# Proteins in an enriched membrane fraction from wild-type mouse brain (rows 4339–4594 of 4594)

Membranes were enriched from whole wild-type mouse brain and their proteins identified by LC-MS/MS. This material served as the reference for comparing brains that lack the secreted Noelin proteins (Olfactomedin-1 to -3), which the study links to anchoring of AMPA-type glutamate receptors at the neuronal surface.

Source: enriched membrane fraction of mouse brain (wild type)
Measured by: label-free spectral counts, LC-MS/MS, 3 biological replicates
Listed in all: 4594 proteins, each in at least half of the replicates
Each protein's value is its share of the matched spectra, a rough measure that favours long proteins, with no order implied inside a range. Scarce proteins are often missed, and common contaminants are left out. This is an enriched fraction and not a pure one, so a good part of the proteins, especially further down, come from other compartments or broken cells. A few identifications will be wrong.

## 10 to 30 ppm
gene	description	known_location
Aacs	Acetoacetyl-CoA synthetase	cytoplasm and cytosol
ACTL6B/ACTL6A	Actin-like protein 6B	nucleus
ADH1B/ADH1C/ADH1A	All-trans-retinol dehydrogenase [NAD(+)] ADH1B	cytoplasm
Akt3	RAC-gamma serine/threonine-protein kinase	nucleus and cytoplasm
Aldh1l2	Mitochondrial 10-formyltetrahydrofolate dehydrogenase	mitochondrion
ANKRD17/ANKHD1	Ankyrin repeat domain-containing protein 17	cytoplasm and nucleus
ANKRD28	Serine/threonine-protein phosphatase 6 regulatory ankyrin repeat subunit A	nucleus and nucleoplasm
Antkmt	Adenine nucleotide translocase lysine N-methyltransferase	mitochondrion
AP3S2	AP-3 complex subunit sigma-2	Golgi and cytoplasmic vesicle membrane
Arap2	Arf-GAP with Rho-GAP domain, ANK repeat and PH domain-containing protein 2	cytoplasm
Arhgap12	Rho GTPase-activating protein 12	
ARHGEF25	Rho guanine nucleotide exchange factor 25	cell membrane and cytoplasm
Armt1	Damage-control phosphatase ARMT1	
ARSA	Arylsulfatase A	endoplasmic reticulum and lysosome
Atp13a2	Polyamine-transporting ATPase 13A2	lysosome and late endosome membrane
Atp13a3	Polyamine-transporting ATPase 13A3	recycling endosome membrane and early endosome membrane
Atp9b	Probable phospholipid-transporting ATPase IIB	Golgi
Babam1	BRISC and BRCA1-A complex member 1	cytoplasm and nucleus
Banf1	Barrier-to-autointegration factor	nucleus and chromosome
BCL2	Apoptosis regulator Bcl-2	mitochondrion and nucleus
BET1	BET1 homolog	endoplasmic reticulum and Golgi
Bfar	Bifunctional apoptosis regulator	endoplasmic reticulum
Bloc1s1	Biogenesis of lysosome-related organelles complex 1 subunit 1	mitochondrion and cytoplasm
Bok	Bcl-2-related ovarian killer protein	mitochondrion and endoplasmic reticulum
BORCS5	BLOC-1-related complex subunit 5	lysosome
Borcs6	BLOC-1-related complex subunit 6	lysosome
BPGM	Bisphosphoglycerate mutase	
Bscl2	Seipin	endoplasmic reticulum and lipid droplet
C9orf72	Guanine nucleotide exchange factor C9orf72 homolog	nucleus and cytoplasm
Cacng3	Voltage-dependent calcium channel gamma-3 subunit	membrane
CALCRL	Calcitonin gene-related peptide type 1 receptor	cell membrane
Caly	Neuron-specific vesicular protein calcyon	cytoplasmic vesicle membrane and cell membrane
Ccdc134	Coiled-coil domain-containing protein 134	endoplasmic reticulum and secreted
Ccdc85c	Coiled-coil domain-containing protein 85C	cell junction and tight junction
Ccdc93	Coiled-coil domain-containing protein 93	early endosome
Cckbr	Gastrin/cholecystokinin type B receptor	cell membrane
Cdc23	Cell division cycle protein 23 homolog	
Cdh9	Cadherin-9	cell membrane
Cdk5r2	Cyclin-dependent kinase 5 activator 2	cell membrane
Chchd4	Mitochondrial intermembrane space import and assembly protein 40	mitochondrion
Chchd7	Coiled-coil-helix-coiled-coil-helix domain-containing protein 7	mitochondrion
Chdh	Choline dehydrogenase, mitochondrial	mitochondrion
Chga	Chromogranin-A	cytoplasmic vesicle and secretory vesicle
Chpt1	Cholinephosphotransferase 1	Golgi
CHST1	Carbohydrate sulfotransferase 1	Golgi
CLEC16A	Protein CLEC16A	endosome membrane and lysosome
Cnbp	CCHC-type zinc finger nucleic acid binding protein	nucleus and cytoplasm
Cnih3	Protein cornichon homolog 3	postsynaptic cell membrane
CNOT3	CCR4-NOT transcription complex subunit 3	cytoplasm and nucleus
Commd5	COMM domain-containing protein 5	nucleus and cytoplasm
Copg1	Coatomer subunit gamma-1	cytoplasm and cytosol
Coq4	Ubiquinone biosynthesis protein COQ4 homolog, mitochondrial	mitochondrion
CORO6	Coronin-6	
Cox4i2	Cytochrome c oxidase subunit 4 isoform 2, mitochondrial	mitochondrion
Cox7b	Cytochrome c oxidase subunit 7B, mitochondrial	mitochondrion
Creld2	Protein disulfide isomerase Creld2	endoplasmic reticulum
CTPS1	CTP synthase 1	cytoplasm and cytosol
CUTA	Protein CutA	
Cybrd1/Cyb561a3	Plasma membrane ascorbate-dependent reductase CYBRD1	cell membrane and apical cell membrane
Cyth3	Cytohesin-3	cytoplasm and cytosol
Dazap1	DAZ-associated protein 1	cytoplasm and nucleus
DCAF7	DDB1- and CUL4-associated factor 7	cytoplasm and nucleus
DCX	Neuronal migration protein doublecortin	cytoplasm and cell projection
Ddhd1	Phospholipase DDHD1	cytoplasm
DDX39A/DDX39B	ATP-dependent RNA helicase DDX39A	nucleus and cytoplasm
Dgkd	Diacylglycerol kinase delta	cell membrane and membrane
Dis3l2	DIS3-like exonuclease 2	cytoplasm and p-body
DMAC1	Distal membrane-arm assembly complex protein 1	mitochondrion
Dok6	Docking protein 6	
DOP1A	Protein DOP1A	Golgi
Ehhadh	Peroxisomal bifunctional enzyme	peroxisome
EIF2B2	Translation initiation factor eIF2B subunit beta	cytoplasm and cytosol
EIF2B5	Translation initiation factor eIF2B subunit epsilon	cytoplasm and cytosol
Eif3k	Eukaryotic translation initiation factor 3 subunit K	nucleus and cytoplasm
Eif6	Eukaryotic translation initiation factor 6	cytoplasm and nucleus
Eml4	Echinoderm microtubule-associated protein-like 4	cytoplasm and cytoskeleton
EWSR1	RNA-binding protein EWS	nucleus and cytoplasm
Fastkd2	FAST kinase domain-containing protein 2, mitochondrial	mitochondrion
Fcgr1	High affinity immunoglobulin gamma Fc receptor I	cell membrane
Fdft1	Squalene synthase	endoplasmic reticulum
Fer	Tyrosine-protein kinase Fer	cytoplasm and cytoskeleton
Fhl2	Four and a half LIM domains protein 2	cytoplasm and nucleus
Fkbp5	Peptidyl-prolyl cis-trans isomerase FKBP5	cytoplasm and nucleus
Fxr2	RNA-binding protein FXR2	cytoplasm and cytoplasmic ribonucleoprotein granule
Gal3st3	Galactose-3-O-sulfotransferase 3	Golgi
GALNT17	Polypeptide N-acetylgalactosaminyltransferase 17	Golgi
Gamt	Guanidinoacetate N-methyltransferase	cell projection and microvillus
GBE1	1,4-alpha-glucan-branching enzyme	
Gcsh	Glycine cleavage system H protein, mitochondrial	mitochondrion
Gdap2	Ganglioside-induced differentiation-associated protein 2	
Gjb1	Gap junction beta-1 protein	cell membrane and cell junction
Gng10	Guanine nucleotide-binding protein G(I)/G(S)/G(O) subunit gamma-10	cell membrane
Gnptab	N-acetylglucosamine-1-phosphotransferase subunits alpha/beta	Golgi
Gprasp2	G-protein coupled receptor-associated sorting protein 2	
Grsf1	G-rich sequence factor 1	mitochondrion
Gulp1	PTB domain-containing engulfment adapter protein 1	cytoplasm
Hspb1	Heat shock protein beta-1	cytoplasm and nucleus
Ide	Insulin-degrading enzyme	cytoplasm and cytosol
Igbp1	Immunoglobulin-binding protein 1	cytoplasm
Igdcc4	Immunoglobulin superfamily DCC subclass member 4	cell membrane
Il17ra	Interleukin-17 receptor A	cell membrane
Inpp4b	Type II inositol 3,4-bisphosphate 4-phosphatase	
Inpp5e	Phosphatidylinositol polyphosphate 5-phosphatase type IV	cytoplasm and cytoskeleton
Invs	Inversin	cytoplasm and cytoskeleton
Kcnh2	Voltage-gated inwardly rectifying potassium channel KCNH2	cell membrane
Kcnh5	Voltage-gated delayed rectifier potassium channel KCNH5	membrane
Keap1	Kelch-like ECH-associated protein 1	cytoplasm and nucleus
KRIT1	Krev interaction trapped protein 1	cytoplasm and cytoskeleton
Kxd1	KxDL motif-containing protein 1	lysosome
Lamtor5	Ragulator complex protein LAMTOR5	lysosome and cytoplasm
Ldlr	Low-density lipoprotein receptor	cell membrane and membrane
LEPROT	Leptin receptor gene-related protein	Golgi and endosome membrane
Lmbrd1	Lysosomal cobalamin transport escort protein LMBD1	endoplasmic reticulum and lysosome
Lrrc40	Leucine-rich repeat-containing protein 40	
Lss	Lanosterol synthase	endoplasmic reticulum
Lyplal1	Lysophospholipase-like protein 1	cytoplasm and cytosol
Maea	E3 ubiquitin-protein transferase MAEA	cytoplasm and nucleus
Mapkap1	Target of rapamycin complex 2 subunit MAPKAP1	cell membrane and endoplasmic reticulum
Metap1	Methionine aminopeptidase 1	cytoplasm
Mfsd3	Major facilitator superfamily domain-containing protein 3	membrane
Mib2	E3 ubiquitin-protein ligase MIB2	cytoplasm and endosome
Mipep	Mitochondrial intermediate peptidase	mitochondrion
Mob1a	MOB kinase activator 1A	
Mrpl2	Large ribosomal subunit protein uL2m	mitochondrion
MRPL20	Large ribosomal subunit protein bL20m	mitochondrion
Mrps25	Small ribosomal subunit protein mS25	mitochondrion
Mt-Cyb	Cytochrome b	mitochondrion
Mtmr12	Myotubularin-related protein 12	cytoplasm and sarcoplasmic reticulum
Mtmr7	Phosphatidylinositol-3-phosphate phosphatase MTMR7	cytoplasm and endomembrane system
MYO9A	Unconventional myosin-IXa	membrane and cytoplasm
Myrip	Rab effector MyRIP	cytoplasm and perinuclear region
NAA20	N-alpha-acetyltransferase 20	cytoplasm and nucleus
Nans	N-acetylneuraminate-9-phosphate synthase	cytoplasm
Ndfip2	NEDD4 family-interacting protein 2	endosome membrane and Golgi
Neurl4	Neuralized-like protein 4	cytoplasm and cytoskeleton
Ngly1	Peptide-N(4)-(N-acetyl-beta-glucosaminyl)asparagine amidase	cytoplasm
Niban2	Protein Niban 2	cytoplasm and cytosol
Nkiras1	NF-kappa-B inhibitor-interacting Ras-like protein 1	cytoplasm
Nmnat2	Nicotinamide/nicotinic acid mononucleotide adenylyltransferase 2	Golgi and cytoplasmic vesicle membrane
Nrgn	Neurogranin	cytoplasm and synapse
Ntsr2	Neurotensin receptor type 2	cell membrane
Nudcd2	NudC domain-containing protein 2	chromosome and centromere
Nyap2	Neuronal tyrosine-phosphorylated phosphoinositide-3-kinase adapter 2	
Ogfod3	2-oxoglutarate and iron-dependent oxygenase domain-containing protein 3	membrane
OPHN1	Oligophrenin-1	postsynapse and presynapse
Ostc	Oligosaccharyltransferase complex subunit OSTC	endoplasmic reticulum and membrane
Ostf1	Osteoclast-stimulating factor 1	cytoplasm
Oxa1l	Mitochondrial inner membrane protein OXA1L	mitochondrion
Parva	Alpha-parvin	cell junction and focal adhesion
Pcdh8	Protocadherin-8	cell membrane and cell projection
Pcyt1a/Pcyt1b	Choline-phosphate cytidylyltransferase A	cytoplasm and cytosol
Pdxdc1	Pyridoxal-dependent decarboxylase domain-containing protein 1	
Pecr	Peroxisomal trans-2-enoyl-CoA reductase	peroxisome
PEDS1	Plasmanylethanolamine desaturase 1	endoplasmic reticulum
Pex11a	Peroxisomal membrane protein 11A	peroxisome
Pex12	Peroxisome assembly protein 12	peroxisome
Pex13	Peroxisomal membrane protein PEX13	peroxisome
PEX19	Peroxisomal biogenesis factor 19	cytoplasm and peroxisome
Pex5	Peroxisomal targeting signal 1 receptor	cytoplasm and cytosol
PFKFB2	6-phosphofructo-2-kinase/fructose-2,6-bisphosphatase 2	
Pla2g6	85/88 kDa calcium-independent phospholipase A2	cytoplasm and cell membrane
PLPPR5	Phospholipid phosphatase-related protein type 5	cell membrane
Pnpla7	Patatin-like phospholipase domain-containing protein 7	endoplasmic reticulum and lipid droplet
Ppp1r12c	Protein phosphatase 1 regulatory subunit 12C	cytoplasm and cytoskeleton
Ppp1r2	Protein phosphatase inhibitor 2	
Prkab1	5'-AMP-activated protein kinase subunit beta-1	
Prkci	Protein kinase C iota type	cytoplasm and membrane
Prpf19	Pre-mRNA-processing factor 19	nucleus and nucleoplasm
Pspc1	Paraspeckle component 1	nucleus and nucleolus
Q3UE31	Uncharacterized protein KIAA0930 homolog	
Q6PIU9	Uncharacterized protein FLJ45252 homolog	
Q9CYI0	Protein Njmu-R1	
Rabac1	Prenylated Rab acceptor protein 1	cell membrane and cytoplasm
RABIF	Guanine nucleotide exchange factor MSS4	
RCAN1	Calcipressin-1	
Rcbtb1	RCC1 and BTB domain-containing protein 1	nucleus
Rhd	Blood group Rh(D) polypeptide	cell membrane
RHOQ	Rho-related GTP-binding protein RhoQ	cytoplasm and cell membrane
RND2	Rho-related GTP-binding protein RhoN	cytoplasmic vesicle and secretory vesicle
Rnf121	E3 ubiquitin ligase Rnf121	endoplasmic reticulum
Rnf7	RING-box protein 2	cytoplasm and nucleus
RPS29	Small ribosomal subunit protein uS14	cytoplasm and cytosol
Rtkn	Rhotekin	
Rufy1	RUN and FYVE domain-containing protein 1	early endosome membrane
Sc5d	Lathosterol oxidase	endoplasmic reticulum
Scg5	Neuroendocrine protein 7B2	secreted
Sec22a	Vesicle-trafficking protein SEC22a	endoplasmic reticulum
Sec23ip	SEC23-interacting protein	cytoplasmic vesicle and copii-coated vesicle membrane
SEC61B	Protein transport protein Sec61 subunit beta	endoplasmic reticulum
Seh1l	Nucleoporin SEH1	chromosome and centromere
SELENOF	Selenoprotein F	endoplasmic reticulum
Selenow	Selenoprotein W	cytoplasm
Serhl	Serine hydrolase-like protein	cytoplasm and perinuclear region
Serpina1e	Alpha-1-antitrypsin 1-5	secreted
SLC35B1	Solute carrier family 35 member B1	endoplasmic reticulum
Slc35c1	GDP-fucose transporter 1	Golgi
Slc37a3	Sugar phosphate exchanger 3	endoplasmic reticulum and lysosome
Slc38a9	Neutral amino acid transporter 9	lysosome and late endosome membrane
Slc49a4	Solute carrier family 49 member 4	lysosome
Slc7a4	Cationic amino acid transporter 4	membrane
SMS	Spermine synthase	
Sncg	Gamma-synuclein	cytoplasm and perinuclear region
SNN	Stannin	mitochondrion
SNTB2	Beta-2-syntrophin	membrane and cytoplasmic vesicle
Snx9	Sorting nexin-9	cytoplasmic vesicle membrane and cell membrane
Specc1l	Cytospin-A	cytoplasm and cytoskeleton
Spred3	Sprouty-related, EVH1 domain-containing protein 3	cell membrane
Spry2	Protein sprouty homolog 2	cytoplasm and cytoskeleton
Sptlc1	Serine palmitoyltransferase 1	endoplasmic reticulum
Srp14	Signal recognition particle 14 kDa protein	cytoplasm
STAT1	Signal transducer and activator of transcription 1-alpha/beta	cytoplasm and nucleus
SUMO2	Small ubiquitin-related modifier 2	nucleus and pml body
Synrg	Synergin gamma	cytoplasm and cytosol
Tagln2	Transgelin-2	
Tamalin	General receptor for phosphoinositides 1-associated scaffold protein	cytoplasm and perinuclear region
Tbc1d7	TBC1 domain family member 7	lysosome and cytoplasmic vesicle
Tfb1m	Dimethyladenosine transferase 1, mitochondrial	mitochondrion
Tiam2	Rho guanine nucleotide exchange factor TIAM2	cytoplasm and cell projection
Timm21	Mitochondrial import inner membrane translocase subunit Tim21	mitochondrion
Timm8b	Mitochondrial import inner membrane translocase subunit Tim8 B	mitochondrion
Tlnrd1	Talin rod domain-containing protein 1	
TMED1	Transmembrane emp24 domain-containing protein 1	cell membrane and endoplasmic reticulum
Tmed5	Transmembrane emp24 domain-containing protein 5	endoplasmic reticulum and Golgi
Tmem115	Transmembrane protein 115	Golgi
Tmem145	Transmembrane protein 145	membrane
Tmem151b	Transmembrane protein 151B	membrane
Tmem167a	Protein kish-A	Golgi
Tmem176b	Transmembrane protein 176B	nucleus
TMEM198	Transmembrane protein 198	membrane and cell membrane
Tmem254	Transmembrane protein 254	membrane
Tmem50a	Transmembrane protein 50A	membrane
Tmem63a	Mechanosensitive cation channel TMEM63A	lysosome and early endosome membrane
Tmem9	Proton-transporting V-type ATPase complex assembly regulator TMEM9	lysosome and late endosome membrane
Tnrc6b	Trinucleotide repeat-containing gene 6B protein	cytoplasm and p-body
Tomm5	Mitochondrial import receptor subunit TOM5 homolog	mitochondrion
Tor1aip2	Torsin-1A-interacting protein 2	endoplasmic reticulum and nucleus
Trmt61a	tRNA (adenine(58)-N(1))-methyltransferase catalytic subunit TRMT61A	nucleus
TSNAX	Translin-associated protein X	cytoplasm and perinuclear region
Tsr2	Pre-rRNA-processing protein TSR2 homolog	
Ttc1	Tetratricopeptide repeat protein 1	
Ttn	Titin	cytoplasm and nucleus
U2AF2	Splicing factor U2AF 65 kDa subunit	nucleus
UAP1L1	UDP-N-acetylhexosamine pyrophosphorylase-like protein 1	
UBA2	SUMO-activating enzyme subunit 2	cytoplasm and nucleus
Ube2d1	Ubiquitin-conjugating enzyme E2 D1	cytoplasm
UBE2D3/UBE2D2	Ubiquitin-conjugating enzyme E2 D3	cell membrane and endosome membrane
Usp12	Ubiquitin carboxyl-terminal hydrolase 12	nucleus and cytoplasm
Vasp	Vasodilator-stimulated phosphoprotein	cytoplasm and cytoskeleton
Wdr20	WD repeat-containing protein 20	cytoplasm and nucleus
WDR91	WD repeat-containing protein 91	early endosome membrane and late endosome membrane
Xkr6	XK-related protein 6	cell membrane
Xpo5	Exportin-5	nucleus and cytoplasm
Yipf6	Protein YIPF6	Golgi
Zdhhc8	Palmitoyltransferase ZDHHC8	Golgi and mitochondrion
Znrd2	Protein ZNRD2	cytoplasm
Zyx	Zyxin	cytoplasm and cytoskeleton